**TG 20:3_40:4**

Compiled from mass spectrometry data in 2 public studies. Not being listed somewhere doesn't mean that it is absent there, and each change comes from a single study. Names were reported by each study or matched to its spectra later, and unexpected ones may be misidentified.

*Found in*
  liver (Mus musculus) [1 study]
  liver tumor (Mus musculus) [1 study]

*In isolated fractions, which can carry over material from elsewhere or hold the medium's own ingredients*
  SH-SY5Y cells, endolysosomes (Homo sapiens) [1 study]

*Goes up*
  high fat diet vs control diet, both PBS injected — liver of adult male C57BL/6N mice — 9.6x (n=4)
  tumor vs adjacent liver, high fat diet with diethylnitrosamine — hepatocellular carcinoma tumor tissue of adult male C57BL/6N mice vs liver of adult male C57BL/6N mice — 4.2x (n=4)